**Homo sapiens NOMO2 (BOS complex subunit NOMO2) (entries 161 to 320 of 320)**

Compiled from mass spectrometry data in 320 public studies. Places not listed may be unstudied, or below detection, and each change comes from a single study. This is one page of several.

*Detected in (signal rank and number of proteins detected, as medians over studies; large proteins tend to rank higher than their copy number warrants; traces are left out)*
brainstem organoids — #1300 of 3000 (1 study)
skin — #1400 of 3400 (3 studies, 1100 to 1800)
head and neck squamous cell carcinoma tumor — #2300 of 9200 (1 study)
blood neutrophils — #1600 of 4300 (3 studies, 1400 to 1900)
ABC-1 cells — #1400 of 3300 (1 study)
CD8+ T cell clones — #1300 of 2800 (1 study)
OVCAR-3 cells — #2300 of 8700 (2 studies, 1500 to 3100)
cortical plate — #1300 of 2600 (1 study)
Huh7 cells — #2200 of 7500 (6 studies, 300 to 6500)
HAP1 cells — #2100 of 7100 (3 studies, 1100 to 4100)
HMC3 cells — #2300 of 8100 (2 studies, 1400 to 3200)
astrocytes — #1300 of 2400 (1 study)
oral squamous cell carcinoma — #1800 of 4600 (1 study)
hepatocytes — #1800 of 4200 (2 studies, 700 to 2900)
SK-BR-3 cells — #2100 of 5700 (2 studies, 620 to 3600)
olfactory neuroepithelial cells — #1500 of 2900 (1 study)
epidermis — #1200 of 1900 (1 study)
K562 cells — #2400 of 7400 (10 studies, middle half 1500 to 4200)
OCI cells — #1500 of 2900 (1 study)
subcutaneous adipose tissue — #1800 of 3900 (2 studies, 1400 to 2300)
prostate cancer organoids — #2500 of 7100 (1 study)
visceral adipose tissue — #1400 of 2300 (1 study)
lymphoma cell lines — #2800 of 9100 (1 study)
Burkitt lymphoma tumor — #2100 of 4900 (1 study)
lung tumor — #2300 of 5700 (2 studies, 2100 to 2400)
pancreatic islets — #2300 of 5800 (2 studies, 290 to 4300)
heart — #2100 of 4400 (2 studies, 1700 to 2400)
ventricular zone — #1600 of 2600 (1 study)
monocytes — #1700 of 3000 (1 study)
exocrine pancreas — #2600 of 6700 (1 study)
kidney tubules — #2300 of 5000 (1 study)
brain — #2000 of 3800 (1 study)
Huh7 cells (Homo sapiens with Severe acute respiratory syndrome coronavirus 2) — #2900 of 7600 (1 study)
MEG-01 cells — #2800 of 7300 (2 studies, 1100 to 4500)
placenta — #1700 of 2500 (1 study)
Calu-3 cells (Homo sapiens with Severe acute respiratory syndrome coronavirus 2) — #2500 of 5700 (2 studies, 1100 to 4000)
patient-derived tumoroids — #2800 of 6600 (1 study)
prostate cancer cells — #3100 of 8400 (2 studies, 490 to 5700)
cardiac endothelial cells — #3200 of 8400 (1 study)
tear fluid — #2000 of 3200 (2 studies, 1900 to 2100)
hepatic stellate cells — #2800 of 6400 (1 study)
rectal cancer — #2200 of 4000 (1 study)
SK-MEL-28 cells — #3000 of 7000 (2 studies, 750 to 5200)
blood outgrowth endothelial cells — #3300 of 8300 (1 study)
placenta barrier model — #3000 of 7000 (1 study)
LPS141 cells — #3500 of 8200 (1 study)
hippocampus — #2500 of 4100 (2 studies, 2300 to 2700)
brain endothelial cells — #3600 of 8500 (1 study)
endometrium — #2500 of 4000 (1 study)
mammary xenograft tumor (Homo sapiens with Mus musculus) — #3600 of 8100 (1 study)
liver endothelial cells — #3700 of 8400 (1 study)
293T cells (Homo sapiens with Severe acute respiratory syndrome coronavirus 2) — #3500 of 7600 (1 study)
293T cells — #3600 of 7600 (1 study)
Calu-3 cells — #3500 of 7400 (1 study)
T-REx-293 cells — #3900 of 8900 (1 study)
aortic endothelial cells — #3900 of 8600 (1 study)
occipital cortex — #2600 of 3800 (1 study)
VL-17A cells — #3300 of 6100 (1 study)
HMy2.C1R cells — #3800 of 7700 (1 study)
liver sinusoidal endothelial cells — #3600 of 6800 (1 study)
PEO1 cells — #3500 of 6300 (1 study)
lung endothelial cells — #4000 of 8500 (1 study)
dermal fibroblasts — #3800 of 7200 (2 studies, 2800 to 4700)
T cells — #3000 of 4400 (1 study)
NCI-H292 cells — #3500 of 6000 (1 study)
NCI-H2030 cells — #4000 of 7900 (1 study)
cultured breast cell line — #3900 of 6900 (1 study)
Caco-2 cells — #3900 of 7100 (2 studies, 3400 to 4400)
kidney endothelial cells — #4300 of 8500 (1 study)
HT-1080 cells — #4500 of 8200 (1 study)
SK-MEL-147 cells — #4400 of 8000 (1 study)
NCI-H1975 cells — #4400 of 7900 (1 study)
Caco-2 cells (Homo sapiens with Severe acute respiratory syndrome coronavirus 2) — #4300 of 7400 (1 study)
endothelial colony forming cells — #4600 of 8300 (1 study)
BLM cells — #4400 of 7700 (1 study)
SK-MEL-2 cells — #4700 of 8000 (1 study)
KM12 cells — #4400 of 6700 (1 study)
OV81.2 cells — #4500 of 7200 (1 study)
LS180 cells — #5700 of 11000 (1 study)
IMR-90 cells — #5300 of 8800 (1 study)
Ishikawa cells — #4600 of 6800 (1 study)
iPSC-derived endothelial cells — #4600 of 6700 (1 study)

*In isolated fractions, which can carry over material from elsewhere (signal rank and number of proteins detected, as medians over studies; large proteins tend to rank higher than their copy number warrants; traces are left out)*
HepG2 cells, mitochondria — #36 of 1700 (1 study)
plasma cells, cell surface — #68 of 3500 (1 study)
retinal pigment epithelium, mitochondria-enriched fraction — #74 of 4100 (1 study)
Caco-2 cells, membranes — #99 of 2600 (1 study)
adipocytes, mitochondria — #110 of 2000 (1 study)
fibroblasts, organelles — #200 of 6700 (1 study)
fibroblasts, organelles (Homo sapiens with Murine respirovirus) — #210 of 6700 (1 study)
MOLM-13 cells, mitochondria — #130 of 2100 (1 study)
fibroblasts, nucleus (Homo sapiens with Murine respirovirus) — #230 of 6600 (1 study)
HCT116 cells, mitochondria — #150 of 2700 (1 study)
fibroblasts, nucleus — #250 of 6600 (1 study)
Ewing sarcoma xenograft tumors, plasma membrane (Homo sapiens with Mus musculus) — #170 of 1800 (1 study)
glioblastoma cells, mitochondria-associated membranes — #370 of 7500 (1 study)
AMO-1 cells, cell surface — #270 of 3400 (1 study)
skin, amyloid fibril extract — #200 of 1900 (1 study)
HCT116 cells, cytoplasm — #240 of 2700 (1 study)
MM.1S cells, cell surface — #310 of 2900 (1 study)
substantia nigra pars compacta, neuromelanin granules — #200 of 1200 (1 study)
SW1573 cells, culture medium — #200 of 970 (1 study)
HEK293T cells, mitochondria — #370 of 2900 (1 study)
glomerulus, cellular fraction — #350 of 2300 (1 study)
HF-TERT fibroblasts, cell surface (Homo sapiens with human cytomegalovirus) — #330 of 1700 (1 study)
NB-19 cells, culture medium — #220 of 750 (1 study)
virions (Human betaherpesvirus 5 with Homo sapiens) — #430 of 2800 (1 study)
blood serum, depleted of abundant proteins — #290 of 1100 (1 study)
RPE1 cells, chromatin — #600 of 4600 (1 study)
NCCIT cells, membranes — #530 of 3400 (1 study)
engineered vascular tissue, soluble extract — #830 of 8100 (1 study)
HCT116 cells, nucleus — #480 of 2500 (2 studies, 310 to 660)
engineered vascular tissue, ECM-enriched extract (guanidine) — #910 of 7800 (1 study)
A549 cells, culture medium — #390 of 1400 (1 study)
K562 cells, lysosomes — #810 of 3700 (1 study)
PC-3 cells, extracellular vesicles — #910 of 3600 (1 study)
HEK293 cells, chromatin — #1200 of 4500 (1 study)
spinal cord, synaptoneurosomes — #1500 of 5500 (1 study)
HBEC34-KT cells, culture medium — #1500 of 5000 (1 study)

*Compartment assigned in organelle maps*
endoplasmic reticulum — HEK293 cells, SGBS adipocytes, CFBE41o- cells
endoplasmic reticulum lumen — HEK293 cells

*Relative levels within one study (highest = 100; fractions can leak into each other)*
HepG2 cells 100, Huh7 cells 93, PLC/PRF/5 cells 90, Hep3B cells 85, down to HLE cells 44
MCF7 cells 100, LPS141 cells 92, Jurkat cells 83, NCI-H2030 cells 66, down to K562 cells 37
HepG2 cells 100, Huh7 cells 93, PLC/PRF/5 cells 89, Hep3B cells 85, down to HLE cells 44
astrocytes 100, GIN31 cells 64, GIN8 cells 50, GIN28 cells 44
NOMO-1 cells 100, K562 cells 52, MOLM-16 cells 49
fractions of MDA-MB-231 cells: motile vesicles 100, large extracellular vesicles 79, blebbisomes 45, small extracellular vesicles 3

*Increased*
colon tumour vs non-tumour mucosa — extracellular vesicles isolated from the interstitium of human colon tissue — 1.8× (n=10)
5 µM FRB44 vs untreated — patient-derived GNS166 glioma stem cells cultured as adherent neural stem cell cultures — 1.5× (n=4)
5 µM FRB56 vs untreated — patient-derived GNS166 glioma stem cells cultured as adherent neural stem cell cultures — 1.8× (n=4)
vaccinia virus infection (18 h) vs mock — human HFFF-TERT fibroblasts, cell-surface glycoprotein enrichment — 1.8× (n=2)
day 4 of differentiation vs day 0 iPSCs — human Ff-I01 iPSCs differentiated into hepatocyte-like cells in 2D culture — 2.1× (n=2)
day 7 of differentiation vs day 0 iPSCs — human Ff-I01 iPSCs differentiated into hepatocyte-like cells in 2D culture — 2.9× (n=3)
day 9 of differentiation vs day 0 iPSCs — human Ff-I01 iPSCs differentiated into hepatocyte-like cells in 2D culture — 2.4× (n=3)
day 11 of differentiation vs day 0 iPSCs — human Ff-I01 iPSCs differentiated into hepatocyte-like cells in 2D culture — 2.5× (n=3); this study has 3 more such comparisons
2 days after wounding vs 1 day after wounding — full-thickness skin biopsies from leg wounds of healthy older adults — 1.6× (n=14)
7 days after wounding vs 1 day after wounding — full-thickness skin biopsies from leg wounds of healthy older adults — 1.4× (n=14)
chronic vs acute stimulation at day 8 — in vitro stimulated primary human T cells — 1.9× (n=3)
PMA-differentiated M0 macrophages vs undifferentiated THP-1 monocytes — PMA-differentiated human THP-1 macrophages vs human THP-1 cells — 2.3× (n=3)

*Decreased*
SARS-CoV-2 infection (24 h) vs mock — human Calu-3 cells — 1.3× (n=3)
Torin vs DMSO — cultured human cells (FamC set) — 1.4× (n=4)
10 mM FAC with copper vs untreated — human Huh7 hepatoma cells — 2.2× (n=4)
10 mM FAC with copper vs 10 mM FAC alone — human Huh7 hepatoma cells — 1.8× (n=4)
day 4 vs day 0 of neuronal differentiation — H9 human embryonic stem cells differentiating into induced neurons by NGN2 induction — 1.5× (n=2)
day 6 vs day 0 of neuronal differentiation — H9 human embryonic stem cells differentiating into induced neurons by NGN2 induction — 1.5× (n=2)
day 8 vs day 0 of neuronal differentiation — H9 human embryonic stem cells differentiating into induced neurons by NGN2 induction — 1.3× (n=2)
day 10 vs day 0 of neuronal differentiation — H9 human embryonic stem cells differentiating into induced neurons by NGN2 induction — 1.4× (n=2)
day 12 vs day 0 of neuronal differentiation — H9 human embryonic stem cells differentiating into induced neurons by NGN2 induction — 1.4× (n=2)
iPSC 201B7 vs parental dermal fibroblasts — human induced pluripotent stem cells 201B7 vs human dermal fibroblasts HDF1388 in culture — 1.9× (n=3)
lymphocyte-rich hepatocellular carcinoma vs adjacent normal tissue — formalin-fixed paraffin-embedded liver tissue from patients with hepatocellular carcinoma — 1.6× (n=13)
palbociclib (7 days) vs DMSO — serum-free culture medium of human MDA-MB-231 breast cancer cells — 1.9× (n=3)
TBXT-inhibiting DARPin D4 vs control DARPin E3_5, both with non-targeting sgRNA — human UM-Chor1 chordoma cells expressing Cas9 — 2.1× (n=3)

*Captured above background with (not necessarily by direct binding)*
TXNDC15-GFP pull-down vs control IP — GFP pull-downs from human cultured epithelial cells — 28× (n=2)
SH-SZT2 pull-down (starved) vs SH-GFP pull-down — anti-Strep pull-downs from human HEK293 Flp-In T-REx cells inducibly expressing SH-tagged bait — quantified only in SZT2 starved (n=6)
CHD1 pull-down vs IgG control — anti-CHD1 RIME pull-downs of cross-linked chromatin from human prostate cancer cells vs anti-IgG RIME pull-downs of cross-linked chromatin from human prostate cancer cells — quantified only in CHD1 IP (n=2)

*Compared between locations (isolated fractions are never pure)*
primary adipocytes vs stromal vascular fraction — Homo sapiens — 1.5× higher (n=7)
membrane/organelle fraction vs cytosol, resting cells — Homo sapiens CD4+ T cells — 4.9× higher (n=3)
isolated cerebral vessels vs bulk cortical tissue — cortical brain tissue of healthy adult humans — 3.7× higher (n=4)
HepG2 cells vs PH5CH hepatocytes — Homo sapiens — 1.6× higher (n=3)
MoVes vs small EVs — extracellular vesicles from human MDA-MB-231 breast cancer cells — 36× higher (n=3)
islets vs exocrine tissue, non-pregnant — Homo sapiens — 1.9× lower (n=6)